**Oryza sativa OsJ_22145 – isoleucine--tRNA ligase**

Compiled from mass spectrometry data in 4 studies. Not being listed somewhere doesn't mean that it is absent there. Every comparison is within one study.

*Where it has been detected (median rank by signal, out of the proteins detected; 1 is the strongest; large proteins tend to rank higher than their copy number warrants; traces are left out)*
  cultured cells [no. 54 of 1900 (1 study)]
  seed [no. 410 of 6000 (1 study)]
  leaf [no. 1000 of 7800 (3 studies, 500 to 3900)]

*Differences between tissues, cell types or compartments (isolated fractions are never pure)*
  seed vs leaf — Oryza sativa — 1.6x higher (n=3)